## Isoschaftoside

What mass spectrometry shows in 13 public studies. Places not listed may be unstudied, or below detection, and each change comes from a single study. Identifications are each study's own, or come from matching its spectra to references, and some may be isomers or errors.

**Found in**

- feces (Mus musculus): 3 studies
- tea leaf (Camellia sinensis with Jasminum sambac): 1 study
- tea leaf (Camellia sinensis): 1 study
- mixed tissues (Ficus carica): 1 study
- silage (Medicago sativa): 1 study
- cecal contents (Mus musculus): 1 study
- cecal contents (Mus musculus with Eggerthella lenta): 1 study
- large intestine contents (Mus musculus): 1 study
- large intestine contents (Mus musculus with Eggerthella lenta): 1 study
- small intestine contents (Mus musculus): 1 study
- small intestine contents (Mus musculus with Eggerthella lenta): 1 study
- leaf (Piper): 1 study
- plant extract (Piper arboreum): 1 study
- leaf (Piper methysticum): 1 study
- stem (Piper methysticum): 1 study
- plant tissue (Sedum alfredii): 1 study
- root (Sorghum bicolor): 1 study
- whole plant (Taraxacum mongolicum): 1 study
- plant tissue (Wisteria sinensis): 1 study
- plant tissue (Zea mays): 1 study
- vinegar (microbial community): 1 study